Protein abundance in human TC-71 Ewing sarcoma cells carrying an uninduced EWSR1-FLI1 shRNA (rows 1–239 of 5261)

TC-71 is a Ewing sarcoma cell line driven by the EWSR1-FLI1 fusion oncogene. The cells carry a doxycycline-inducible shRNA against the fusion. This sample was cultured without doxycycline, so it represents the fusion-expressing baseline.

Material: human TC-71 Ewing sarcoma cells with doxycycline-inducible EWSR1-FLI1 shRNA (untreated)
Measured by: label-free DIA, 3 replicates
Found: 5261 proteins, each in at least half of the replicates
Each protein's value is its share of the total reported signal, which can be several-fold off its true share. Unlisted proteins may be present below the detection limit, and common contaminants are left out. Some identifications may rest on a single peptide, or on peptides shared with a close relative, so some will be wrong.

rank,gene name,accession,protein name,abundance (%)
1,H4C1,P62805,Histone H4,1.7
2,HSPA8,P11142,Heat shock cognate 71 kDa protein,1.4
3,EEF2,P13639,Elongation factor 2,1.3
4,ENO1,P06733,Alpha-enolase,1.2
5,FASN,P49327,Fatty acid synthase,1.2
6,PKM,P14618,Pyruvate kinase PKM,1
7,HSPD1,P10809,"60 kDa heat shock protein, mitochondrial",0.96
8,GAPDH,P04406,Glyceraldehyde-3-phosphate dehydrogenase,0.91
9,HSP90AB1,P08238,Heat shock protein HSP 90-beta,0.79
10,ATP5F1B,P06576,"ATP synthase F(1) complex subunit beta, mitochondrial",0.68
11,VCP,P55072,Transitional endoplasmic reticulum ATPase,0.67
12,ACTBL2,Q562R1,Beta-actin-like protein 2,0.66
13,LDHA,P00338,L-lactate dehydrogenase A chain,0.63
14,HSP90AA1,P07900,Heat shock protein HSP 90-alpha,0.62
15,NCL,P19338,Nucleolin,0.61
16,VIM,P08670,Vimentin,0.56
17,HNRNPK,P61978,Heterogeneous nuclear ribonucleoprotein K,0.54
18,IPO5,O00410,Importin-5,0.54
19,HNRNPU,Q00839,Heterogeneous nuclear ribonucleoprotein U,0.53
20,ALDOA,P04075,Fructose-bisphosphate aldolase A,0.52
21,ATP5F1A,P25705,"ATP synthase F(1) complex subunit alpha, mitochondrial",0.48
22,PRKDC,P78527,DNA-dependent protein kinase catalytic subunit,0.45
23,EEF1G,P26641,Elongation factor 1-gamma,0.45
24,CLTC,Q00610,Clathrin heavy chain 1,0.44
25,NPM1,P06748,Nucleophosmin,0.44
26,EEF1A2,Q05639,Elongation factor 1-alpha 2,0.43
27,DYNC1H1,Q14204,Cytoplasmic dynein 1 heavy chain 1,0.43
28,YBX1,P67809,Y-box-binding protein 1,0.42
29,HSP90B1,P14625,Endoplasmin,0.42
30,CAPN1,P07384,Calpain-1 catalytic subunit,0.42
31,CCT3,P49368,T-complex protein 1 subunit gamma,0.41
32,LDHB,P07195,L-lactate dehydrogenase B chain,0.41
33,HSPA5,P11021,Endoplasmic reticulum chaperone BiP,0.38
34,PGK1,P00558,Phosphoglycerate kinase 1,0.37
35,TRAP1,Q12931,"Heat shock protein 75 kDa, mitochondrial",0.36
36,CCT8,P50990,T-complex protein 1 subunit theta,0.35
37,HSPH1,Q92598,Heat shock protein 105 kDa,0.35
38,HNRNPA2B1,P22626,Heterogeneous nuclear ribonucleoproteins A2/B1,0.34
39,CCT4,P50991,T-complex protein 1 subunit delta,0.34
40,FLNA,P21333,Filamin-A,0.34
41,UBA1,P22314,Ubiquitin-like modifier-activating enzyme 1,0.33
42,DHX9,Q08211,ATP-dependent RNA helicase A,0.33
43,TCP1,P17987,T-complex protein 1 subunit alpha,0.33
44,RPSA,P08865,Small ribosomal subunit protein uS2,0.32
45,HNRNPM,P52272,Heterogeneous nuclear ribonucleoprotein M,0.32
46,RPS3,P23396,Small ribosomal subunit protein uS3,0.31
47,DDX21,Q9NR30,Nucleolar RNA helicase 2,0.31
48,RAN,P62826,GTP-binding nuclear protein Ran,0.31
49,ABCF1,Q8NE71,ATP-binding cassette sub-family F member 1,0.3
50,RPL4,P36578,Large ribosomal subunit protein uL4,0.3
51,TMC8,Q8IU68,Transmembrane channel-like protein 8,0.29
52,DPYSL5,Q9BPU6,Dihydropyrimidinase-related protein 5,0.29
53,SRP68,Q9UHB9,Signal recognition particle subunit SRP68,0.28
54,RACK1,P63244,Small ribosomal subunit protein RACK1,0.28
55,XRCC5,P13010,X-ray repair cross-complementing protein 5,0.28
56,RPS8,P62241,Small ribosomal subunit protein eS8,0.28
57,YWHAZ,P63104,14-3-3 protein zeta/delta,0.28
58,HUWE1,Q7Z6Z7,E3 ubiquitin-protein ligase HUWE1,0.27
59,CCDC25,Q86WR0,Coiled-coil domain-containing protein 25,0.27
60,CCT7,Q99832,T-complex protein 1 subunit eta,0.27
61,NONO,Q15233,Non-POU domain-containing octamer-binding protein,0.27
62,XRCC6,P12956,X-ray repair cross-complementing protein 6,0.27
63,CCT2,P78371,T-complex protein 1 subunit beta,0.26
64,PIK3AP1,Q6ZUJ8,Phosphoinositide 3-kinase adapter protein 1,0.26
65,PTBP1,P26599,Polypyrimidine tract-binding protein 1,0.26
66,RPL3,P39023,Large ribosomal subunit protein uL3,0.26
67,HSPA9,P38646,"Stress-70 protein, mitochondrial",0.26
68,CALR,P27797,Calreticulin,0.25
69,RPL7A,P62424,Large ribosomal subunit protein eL8,0.25
70,TUBB,P07437,Tubulin beta chain,0.24
71,GSTP1,P09211,Glutathione S-transferase P,0.24
72,KPNB1,Q14974,Importin subunit beta-1,0.24
73,EIF4A1,P60842,Eukaryotic initiation factor 4A-I,0.24
74,QARS1,P47897,Glutamine--tRNA ligase,0.24
75,SEPTIN10,Q9P0V9,Septin-10,0.23
76,YWHAE,P62258,14-3-3 protein epsilon,0.23
77,PA2G4,Q9UQ80,Proliferation-associated protein 2G4,0.23
78,CCT5,P48643,T-complex protein 1 subunit epsilon,0.23
79,RPL9,P32969,Large ribosomal subunit protein uL6,0.23
80,SERBP1,Q8NC51,SERPINE1 mRNA-binding protein 1,0.23
81,HNRNPL,P14866,Heterogeneous nuclear ribonucleoprotein L,0.22
82,CD2BP2,O95400,CD2 antigen cytoplasmic tail-binding protein 2,0.22
83,RPS2,P15880,Small ribosomal subunit protein uS5,0.22
84,SFPQ,P23246,"Splicing factor, proline- and glutamine-rich",0.22
85,RPS3A,P61247,Small ribosomal subunit protein eS1,0.22
86,LRPPRC,P42704,"Leucine-rich PPR motif-containing protein, mitochondrial",0.22
87,ILF3,Q12906,Interleukin enhancer-binding factor 3,0.21
88,RPL7,P18124,Large ribosomal subunit protein uL30,0.21
89,GPI,P06744,Glucose-6-phosphate isomerase,0.2
90,SMC3,Q9UQE7,Structural maintenance of chromosomes protein 3,0.2
91,PHGDH,O43175,D-3-phosphoglycerate dehydrogenase,0.2
92,AHCY,P23526,Adenosylhomocysteinase,0.2
93,ATIC,P31939,Bifunctional purine biosynthesis protein ATIC,0.2
94,TKT,P29401,Transketolase,0.2
95,PCBP1,Q15365,Poly(rC)-binding protein 1,0.19
96,SND1,Q7KZF4,Staphylococcal nuclease domain-containing protein 1,0.19
97,PDIA3,P30101,Protein disulfide-isomerase A3,0.19
98,PRDX1,Q06830,Peroxiredoxin-1,0.18
99,GANAB,Q14697,Neutral alpha-glucosidase AB,0.18
100,PRDX6,P30041,Peroxiredoxin-6,0.18
101,MINPP1,Q9UNW1,Multiple inositol polyphosphate phosphatase 1,0.18
102,CANX,P27824,Calnexin,0.18
103,TRIM28,Q13263,Transcription intermediary factor 1-beta,0.18
104,PGD,P52209,"6-phosphogluconate dehydrogenase, decarboxylating",0.17
105,RPL5,P46777,Large ribosomal subunit protein uL18,0.17
106,RPL6,Q02878,Large ribosomal subunit protein eL6,0.17
107,DPYSL2,Q16555,Dihydropyrimidinase-related protein 2,0.17
108,RPS14,P62263,Small ribosomal subunit protein uS11,0.17
109,CAD,P27708,Multifunctional protein CAD,0.17
110,MDH2,P40926,"Malate dehydrogenase, mitochondrial",0.17
111,TLN1,Q9Y490,Talin-1,0.17
112,RPS15,P62841,Small ribosomal subunit protein uS19,0.16
113,PDIA6,Q15084,Protein disulfide-isomerase A6,0.16
114,HNRNPC,P07910,Heterogeneous nuclear ribonucleoproteins C1/C2,0.16
115,HSPA4,P34932,Heat shock 70 kDa protein 4,0.16
116,DDX5,P17844,Probable ATP-dependent RNA helicase DDX5,0.16
117,CCT6A,P40227,T-complex protein 1 subunit zeta,0.16
118,RPL18,Q07020,Large ribosomal subunit protein eL18,0.16
119,RPS18,P62269,Small ribosomal subunit protein uS13,0.16
120,RPL8,P62917,Large ribosomal subunit protein uL2,0.15
121,RPL12,P30050,Large ribosomal subunit protein uL11,0.15
122,SPTA1,P02549,"Spectrin alpha chain, erythrocytic 1",0.15
123,RPS4X,P62701,"Small ribosomal subunit protein eS4, X isoform",0.15
124,SNRNP200,O75643,U5 small nuclear ribonucleoprotein 200 kDa helicase,0.15
125,PPIB,P23284,Peptidyl-prolyl cis-trans isomerase B,0.15
126,PARP1,P09874,Poly [ADP-ribose] polymerase 1,0.15
127,CKB,P12277,Creatine kinase B-type,0.15
128,P4HB,P07237,Protein disulfide-isomerase,0.15
129,PCBP2,Q15366,Poly(rC)-binding protein 2,0.14
130,CSE1L,P55060,Exportin-2,0.14
131,RPS6,P62753,Small ribosomal subunit protein eS6,0.14
132,MDH1,P40925,"Malate dehydrogenase, cytoplasmic",0.14
133,RPS13,P62277,Small ribosomal subunit protein uS15,0.14
134,MYH9,P35579,Myosin-9,0.14
135,RPL23,P62829,Large ribosomal subunit protein uL14,0.14
136,SF3B3,Q15393,Splicing factor 3B subunit 3,0.14
137,RPS19,P39019,Small ribosomal subunit protein eS19,0.13
138,RPS17,P08708,Small ribosomal subunit protein eS17,0.13
139,EIF3B,P55884,Eukaryotic translation initiation factor 3 subunit B,0.13
140,MATR3,P43243,Matrin-3,0.13
141,RPL13,P26373,Large ribosomal subunit protein eL13,0.13
142,PPIA,P62937,Peptidyl-prolyl cis-trans isomerase A,0.13
143,DNAH8,Q96JB1,Dynein axonemal heavy chain 8,0.13
144,EPB41L2,O43491,Band 4.1-like protein 2,0.13
145,RNF213,Q63HN8,E3 ubiquitin-protein ligase RNF213,0.13
146,RPS7,P62081,Small ribosomal subunit protein eS7,0.13
147,VDAC1,P21796,Non-selective voltage-gated ion channel VDAC1,0.13
148,RPS5,P46782,Small ribosomal subunit protein uS7,0.13
149,CERT1,Q9Y5P4,Ceramide transfer protein,0.13
150,RPL22,P35268,Large ribosomal subunit protein eL22,0.13
151,SSB,P05455,Lupus La protein,0.13
152,ACLY,P53396,ATP-citrate synthase,0.13
153,TUBB1,Q9H4B7,Tubulin beta-1 chain,0.13
154,PDIA4,P13667,Protein disulfide-isomerase A4,0.12
155,GDI2,P50395,Rab GDP dissociation inhibitor beta,0.12
156,SYNCRIP,O60506,Heterogeneous nuclear ribonucleoprotein Q,0.12
157,PRPF8,Q6P2Q9,Pre-mRNA-processing-splicing factor 8,0.12
158,PAICS,P22234,Bifunctional phosphoribosylaminoimidazole carboxylase/phosphoribosylaminoimidazole succinocarboxamide synthetase,0.12
159,HSPA4L,O95757,Heat shock 70 kDa protein 4L,0.12
160,RPL23A,P62750,Large ribosomal subunit protein uL23,0.12
161,PCNA,P12004,Proliferating cell nuclear antigen,0.12
162,EIF3A,Q14152,Eukaryotic translation initiation factor 3 subunit A,0.12
163,METAP2,P50579,Methionine aminopeptidase 2,0.12
164,POTEI,P0CG38,POTE ankyrin domain family member I,0.12
165,UBE2L3,P68036,Ubiquitin-conjugating enzyme E2 L3,0.11
166,ESD,P10768,S-formylglutathione hydrolase,0.11
167,ILF2,Q12905,Interleukin enhancer-binding factor 2,0.11
168,H1-5,P16401,Histone H1.5,0.11
169,NASP,P49321,Nuclear autoantigenic sperm protein,0.11
170,RPL14,P50914,Large ribosomal subunit protein eL14,0.11
171,EPRS1,P07814,Bifunctional glutamate/proline--tRNA ligase,0.11
172,FH,P07954,"Fumarate hydratase, mitochondrial",0.11
173,SF3B1,O75533,Splicing factor 3B subunit 1,0.11
174,RPS9,P46781,Small ribosomal subunit protein uS4,0.11
175,TUFM,P49411,"Elongation factor Tu, mitochondrial",0.11
176,RPL30,P62888,Large ribosomal subunit protein eL30,0.11
177,CS,O75390,"Citrate synthase, mitochondrial",0.11
178,GART,P22102,Trifunctional purine biosynthetic protein adenosine-3,0.11
179,GCN1,Q92616,Stalled ribosome sensor GCN1,0.11
180,MTHFD1,P11586,"C-1-tetrahydrofolate synthase, cytoplasmic",0.11
181,RPL27,P61353,Large ribosomal subunit protein eL27,0.1
182,MSN,P26038,Moesin,0.1
183,RPS16,P62249,Small ribosomal subunit protein uS9,0.1
184,SPTBN1,Q01082,"Spectrin beta chain, non-erythrocytic 1",0.1
185,RPL15,P61313,Large ribosomal subunit protein eL15,0.1
186,SLC12A2,P55011,Solute carrier family 12 member 2,0.1
187,HSP90AB4P,Q58FF6,Putative heat shock protein HSP 90-beta 4,0.1
188,AP2A1,O95782,AP-2 complex subunit alpha-1,0.1
189,MAT2A,P31153,S-adenosylmethionine synthase isoform type-2,0.1
190,RPS11,P62280,Small ribosomal subunit protein uS17,0.1
191,RPL11,P62913,Large ribosomal subunit protein uL5,0.1
192,XPO1,O14980,Exportin-1,0.099
193,RPS15A,P62244,Small ribosomal subunit protein uS8,0.098
194,MAP4,P27816,Microtubule-associated protein 4,0.098
195,PLEC,Q15149,Plectin,0.098
196,STIP1,P31948,Stress-induced-phosphoprotein 1,0.098
197,MED14,O60244,Mediator of RNA polymerase II transcription subunit 14,0.097
198,NARS1,O43776,"Asparagine--tRNA ligase, cytoplasmic",0.097
199,EIF4G1,Q04637,Eukaryotic translation initiation factor 4 gamma 1,0.096
200,PTMA,P06454,Prothymosin alpha,0.096
201,RPS23,P62266,Small ribosomal subunit protein uS12,0.096
202,MCM3,P25205,DNA replication licensing factor MCM3,0.096
203,PGAM1,P18669,Phosphoglycerate mutase 1,0.095
204,PRPF19,Q9UMS4,Pre-mRNA-processing factor 19,0.095
205,SRSF1,Q07955,Serine/arginine-rich splicing factor 1,0.094
206,RAD18,Q9NS91,E3 ubiquitin-protein ligase RAD18,0.094
207,PFN1,P07737,Profilin-1,0.094
208,SUPT16H,Q9Y5B9,FACT complex subunit SPT16,0.094
209,RPL27A,P46776,Large ribosomal subunit protein uL15,0.094
210,IGF2BP1,Q9NZI8,Insulin-like growth factor 2 mRNA-binding protein 1,0.094
211,MARCKS,P29966,Myristoylated alanine-rich C-kinase substrate,0.093
212,ANXA5,P08758,Annexin A5,0.092
213,RCC2,Q9P258,Protein RCC2,0.092
214,NAP1L1,P55209,Nucleosome assembly protein 1-like 1,0.091
215,RPL17,P18621,Large ribosomal subunit protein uL22,0.091
216,HNRNPR,O43390,Heterogeneous nuclear ribonucleoprotein R,0.091
217,RPN1,P04843,Dolichyl-diphosphooligosaccharide--protein glycosyltransferase subunit 1,0.09
218,KPNA2,P52292,Importin subunit alpha-1,0.09
219,ALYREF,Q86V81,THO complex subunit 4,0.09
220,U2AF2,P26368,Splicing factor U2AF 65 kDa subunit,0.089
221,YWHAQ,P27348,14-3-3 protein theta,0.089
222,DHX15,O43143,ATP-dependent RNA helicase DHX15,0.089
223,HDLBP,Q00341,Vigilin,0.089
224,HNRNPD,Q14103,Heterogeneous nuclear ribonucleoprotein D0,0.088
225,RPS25,P62851,Small ribosomal subunit protein eS25,0.088
226,RSBN1L,Q6PCB5,Lysine-specific demethylase RSBN1L,0.088
227,AARS1,P49588,"Alanine--tRNA ligase, cytoplasmic",0.088
228,DARS1,P14868,"Aspartate--tRNA ligase, cytoplasmic",0.088
229,GMPS,P49915,GMP synthase [glutamine-hydrolyzing],0.087
230,MCM5,P33992,DNA replication licensing factor MCM5,0.087
231,LTA4H,P09960,Leukotriene A-4 hydrolase,0.086
232,HADHA,P40939,"Trifunctional enzyme subunit alpha, mitochondrial",0.085
233,TPI1,P60174,Triosephosphate isomerase,0.083
234,HNRNPUL2,Q1KMD3,Heterogeneous nuclear ribonucleoprotein U-like protein 2,0.083
235,VDAC2,P45880,Non-selective voltage-gated ion channel VDAC2,0.083
236,SCCPDH,Q8NBX0,Saccharopine dehydrogenase-like oxidoreductase,0.083
237,FSCN1,Q16658,Fascin,0.083
238,RPL18A,Q02543,Large ribosomal subunit protein eL20,0.082
239,GTF2I,P78347,General transcription factor II-I,0.082

Several subunits of the TRiC/CCT chaperonin rank near the top (TCP1, CCT3, CCT4 and CCT8), along with nucleolin and importin-5. This fits a fast-growing line with heavy protein synthesis and folding. Fatty acid synthase is also prominent.